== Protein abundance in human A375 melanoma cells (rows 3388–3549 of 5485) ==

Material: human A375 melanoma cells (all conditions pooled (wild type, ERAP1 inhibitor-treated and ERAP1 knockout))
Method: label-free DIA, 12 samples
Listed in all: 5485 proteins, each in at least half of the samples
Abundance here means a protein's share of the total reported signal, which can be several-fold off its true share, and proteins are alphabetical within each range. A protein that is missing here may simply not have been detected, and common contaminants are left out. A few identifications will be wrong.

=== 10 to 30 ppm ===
AAK1, AP2-associated protein kinase 1 [Q2M2I8]
AARS2, Alanine--tRNA ligase, mitochondrial [Q5JTZ9]
ABAT, 4-aminobutyrate aminotransferase, mitochondrial [P80404]
ABCD1, ATP-binding cassette sub-family D member 1 [P33897]
ABHD17B, Alpha/beta hydrolase domain-containing protein 17B [Q5VST6]
AK6, Adenylate kinase isoenzyme 6 [Q9Y3D8]
ALDH4A1, Delta-1-pyrroline-5-carboxylate dehydrogenase, mitochondrial [P30038]
ARIH1, E3 ubiquitin-protein ligase ARIH1 [Q9Y4X5]
ATP5PF, ATP synthase peripheral stalk subunit F6, mitochondrial [P18859]
ATP6AP1, V-type proton ATPase subunit S1 [Q15904]
BECN1, Beclin-1 [Q14457]
BID, BH3-interacting domain death agonist [P55957]
BPTF, Nucleosome-remodeling factor subunit BPTF [Q12830]
BRD7, Bromodomain-containing protein 7 [Q9NPI1]
C15orf40, UPF0235 protein C15orf40 [Q8WUR7]
C1orf52, UPF0690 protein C1orf52 [Q8N6N3]
CARD19, Caspase recruitment domain-containing protein 19 [Q96LW7]
CBS, Cystathionine beta-synthase [P35520]
CBX8, Chromobox protein homolog 8 [Q9HC52]
CCDC50, Coiled-coil domain-containing protein 50 [Q8IVM0]
CCDC93, Coiled-coil domain-containing protein 93 [Q567U6]
CCNK, Cyclin-K [O75909]
CDC27, Cell division cycle protein 27 homolog [P30260]
CEPT1, Choline/ethanolaminephosphotransferase 1 [Q9Y6K0]
CHMP6, Charged multivesicular body protein 6 [Q96FZ7]
CLCN7, H(+)/Cl(-) exchange transporter 7 [P51798]
CNPY4, Protein canopy homolog 4 [Q8N129]
COG4, Conserved oligomeric Golgi complex subunit 4 [Q9H9E3]
COG6, Conserved oligomeric Golgi complex subunit 6 [Q9Y2V7]
COQ9, Ubiquinone biosynthesis protein COQ9, mitochondrial [O75208]
CORO1A, Coronin-1A [P31146]
CRLF3, Cytokine receptor-like factor 3 [Q8IUI8]
CSNK1D, Casein kinase I isoform delta [P48730]
CTH, Cystathionine gamma-lyase [P32929]
CTTNBP2NL, CTTNBP2 N-terminal-like protein [Q9P2B4]
CWC22, Pre-mRNA-splicing factor CWC22 homolog [Q9HCG8]
CXXC1, CXXC-type zinc finger protein 1 [Q9P0U4]
DCTN6, Dynactin subunit 6 [O00399]
DDX49, Probable ATP-dependent RNA helicase DDX49 [Q9Y6V7]
DHCR24, Delta(24)-sterol reductase [Q15392]
DPH1, 2-(3-amino-3-carboxypropyl)histidine synthase subunit 1 [Q9BZG8]
DPH2, 2-(3-amino-3-carboxypropyl)histidine synthase subunit 2 [Q9BQC3]
DUS3L, tRNA-dihydrouridine(47) synthase [NAD(P)(+)]-like [Q96G46]
DUSP3, Dual specificity protein phosphatase 3 [P51452]
EHBP1, EH domain-binding protein 1 [Q8NDI1]
EHBP1L1, EH domain-binding protein 1-like protein 1 [Q8N3D4]
ELP3, Elongator complex protein 3 [Q9H9T3]
EXOC1, Exocyst complex component 1 [Q9NV70]
FADS1, Acyl-CoA (8-3)-desaturase [O60427]
FAHD2A, Oxaloacetate tautomerase FAHD2A, mitochondrial [Q96GK7]
FCRLA, Fc receptor-like A [Q7L513]
FERMT2, Fermitin family homolog 2 [Q96AC1]
FLOT1, Flotillin-1 [O75955]
FOCAD, Focadhesin [Q5VW36]
FRYL, Protein furry homolog-like [O94915]
GABARAPL2, Gamma-aminobutyric acid receptor-associated protein-like 2 [P60520]
GLA, Alpha-galactosidase A [P06280]
GLRX, Glutaredoxin-1 [P35754]
GMPR2, GMP reductase 2 [Q9P2T1]
GNAQ, Guanine nucleotide-binding protein G(q) subunit alpha [P50148]
GOLPH3, Golgi phosphoprotein 3 [Q9H4A6]
GSK3A, Glycogen synthase kinase-3 alpha [P49840]
GUSB, Beta-glucuronidase [P08236]
H6PD, GDH/6PGL endoplasmic bifunctional protein [O95479]
HDGFL3, Hepatoma-derived growth factor-related protein 3 [Q9Y3E1]
HIF1AN, Hypoxia-inducible factor 1-alpha inhibitor [Q9NWT6]
HLA-H, Putative HLA class I histocompatibility antigen, alpha chain H [P01893]
HMGN3, High mobility group nucleosome-binding domain-containing protein 3 [Q15651]
HSP90AB4P, Putative heat shock protein HSP 90-beta 4 [Q58FF6]
HTATIP2, Protein HTATIP2 [Q9BUP3]
INTS12, Integrator complex subunit 12 [Q96CB8]
INTS14, Integrator complex subunit 14 [Q96SY0]
ISG20L2, Interferon-stimulated 20 kDa exonuclease-like 2 [Q9H9L3]
ISOC1, Isochorismatase domain-containing protein 1 [Q96CN7]
ISYNA1, Inositol-3-phosphate synthase 1 [Q9NPH2]
ITGA5, Integrin alpha-5 [P08648]
JTB, Protein JTB [O76095]
KDM3B, Lysine-specific demethylase 3B [Q7LBC6]
KIF3B, Kinesin-like protein KIF3B [O15066]
KMT2B, Histone-lysine N-methyltransferase 2B [Q9UMN6]
KRTCAP2, Dolichyl-diphosphooligosaccharide--protein glycosyltransferase subunit KCP2 [Q8N6L1]
LDLR, Low-density lipoprotein receptor [P01130]
LRRFIP2, Leucine-rich repeat flightless-interacting protein 2 [Q9Y608]
LTN1, E3 ubiquitin-protein ligase listerin [O94822]
MCRIP1, Mapk-regulated corepressor-interacting protein 1 [C9JLW8]
MEAK7, MTOR-associated protein MEAK7 [Q6P9B6]
MED24, Mediator of RNA polymerase II transcription subunit 24 [O75448]
METTL1, tRNA (guanine-N(7)-)-methyltransferase [Q9UBP6]
MICAL3, [F-actin]-monooxygenase MICAL3 [Q7RTP6]
MPRIP, Myosin phosphatase Rho-interacting protein [Q6WCQ1]
MRGBP, MRG/MORF4L-binding protein [Q9NV56]
MRPL34, Large ribosomal subunit protein bL34m [Q9BQ48]
MRPS17, Small ribosomal subunit protein uS17m [Q9Y2R5]
MRPS33, Small ribosomal subunit protein mS33 [Q9Y291]
MYCBP, c-Myc-binding protein [Q99417]
MYO5C, Unconventional myosin-Vc [Q9NQX4]
NAB2, NGFI-A-binding protein 2 [Q15742]
NBN, Nibrin [O60934]
NEDD1, Protein NEDD1 [Q8NHV4]
NEMF, Ribosome quality control complex subunit NEMF [O60524]
NUCB2, Nucleobindin-2 [P80303]
NUDT1, Oxidized purine nucleoside triphosphate hydrolase [P36639]
NUDT15, Nucleotide triphosphate diphosphatase NUDT15 [Q9NV35]
OCRL, Inositol polyphosphate 5-phosphatase OCRL [Q01968]
OTUD4, OTU domain-containing protein 4 [Q01804]
PDE1C, Dual specificity calcium/calmodulin-dependent 3',5'-cyclic nucleotide phosphodiesterase 1C [Q14123]
PELO, Protein pelota homolog [Q9BRX2]
PIK3C3, Phosphatidylinositol 3-kinase catalytic subunit type 3 [Q8NEB9]
PIP4K2C, Phosphatidylinositol 5-phosphate 4-kinase type-2 gamma [Q8TBX8]
POLR3B, DNA-directed RNA polymerase III subunit RPC2 [Q9NW08]
POLR3C, DNA-directed RNA polymerase III subunit RPC3 [Q9BUI4]
POLR3D, DNA-directed RNA polymerase III subunit RPC4 [P05423]
PPP2CB, Serine/threonine-protein phosphatase 2A catalytic subunit beta isoform [P62714]
PRKD2, Serine/threonine-protein kinase D2 [Q9BZL6]
PRKRA, Interferon-inducible double-stranded RNA-dependent protein kinase activator A [O75569]
PRMT3, Protein arginine N-methyltransferase 3 [O60678]
PSMG3, Proteasome assembly chaperone 3 [Q9BT73]
QSOX2, Sulfhydryl oxidase 2 [Q6ZRP7]
RAMAC, RNA guanine-N7 methyltransferase activating subunit [Q9BTL3]
RBMS2, RNA-binding motif, single-stranded-interacting protein 2 [Q15434]
REPS1, RalBP1-associated Eps domain-containing protein 1 [Q96D71]
RFX1, MHC class II regulatory factor RFX1 [P22670]
RFX5, DNA-binding protein RFX5 [P48382]
ROCK1, Rho-associated protein kinase 1 [Q13464]
RPAP1, RNA polymerase II-associated protein 1 [Q9BWH6]
RPF1, Ribosome production factor 1 [Q9H9Y2]
RRAGC, Ras-related GTP-binding protein C [Q9HB90]
RWDD4, RWD domain-containing protein 4 [Q6NW29]
SEC24B, Protein transport protein Sec24B [O95487]
SEPTIN6, Septin-6 [Q14141]
SH3PXD2A, SH3 and PX domain-containing protein 2A [Q5TCZ1]
SLC1A3, Excitatory amino acid transporter 1 [P43003]
SLC25A17, Peroxisomal membrane protein PMP34 [O43808]
SLC27A4, Long-chain fatty acid transport protein 4 [Q6P1M0]
SPTBN2, Spectrin beta chain, non-erythrocytic 2 [O15020]
SRCAP, Helicase SRCAP [Q6ZRS2]
SRPK1, SRSF protein kinase 1 [Q96SB4]
STRN3, Striatin-3 [Q13033]
TAF6L, TAF6-like RNA polymerase II p300/CBP-associated factor-associated factor 65 kDa subunit 6L [Q9Y6J9]
TANC2, Protein TANC2 [Q9HCD6]
TBC1D5, TBC1 domain family member 5 [Q92609]
TFB1M, Dimethyladenosine transferase 1, mitochondrial [Q8WVM0]
TIA1, Cytotoxic granule associated RNA binding protein TIA1 [P31483]
TIMP1, Metalloproteinase inhibitor 1 [P01033]
TLK2, Serine/threonine-protein kinase tousled-like 2 [Q86UE8]
TMEM115, Transmembrane protein 115 [Q12893]
TMEM161A, Transmembrane protein 161A [Q9NX61]
TMEM87A, Transmembrane protein 87A [Q8NBN3]
TRAPPC8, Trafficking protein particle complex subunit 8 [Q9Y2L5]
TRIP10, Cdc42-interacting protein 4 [Q15642]
TTI2, TELO2-interacting protein 2 [Q6NXR4]
TUSC3, Dolichyl-diphosphooligosaccharide--protein glycosyltransferase subunit TUSC3 [Q13454]
UBE2Q1, Ubiquitin-conjugating enzyme E2 Q1 [Q7Z7E8]
USE1, Vesicle transport protein USE1 [Q9NZ43]
USP47, Ubiquitin carboxyl-terminal hydrolase 47 [Q96K76]
VGF, Neurosecretory protein VGF [O15240]
WAPL, Wings apart-like protein homolog [Q7Z5K2]
WIPF2, WAS/WASL-interacting protein family member 2 [Q8TF74]
XRN1, 5'-3' exoribonuclease 1 [Q8IZH2]
XYLB, Xylulose kinase [O75191]
ZCCHC8, Zinc finger CCHC domain-containing protein 8 [Q6NZY4]
ZKSCAN1, Zinc finger protein with KRAB and SCAN domains 1 [P17029]